== NCU04640 – Eukaryotic translation initiation factor 2 beta subunit, Neurospora crassa ==

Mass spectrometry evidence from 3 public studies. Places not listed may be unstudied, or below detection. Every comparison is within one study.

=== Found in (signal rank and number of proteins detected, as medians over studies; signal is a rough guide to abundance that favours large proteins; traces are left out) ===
conidia — #510 of 3600 (1 study)
mycelium — #560 of 3600 (1 study)
cultured cells — #790 of 3200 (2 studies, 550 to 1000)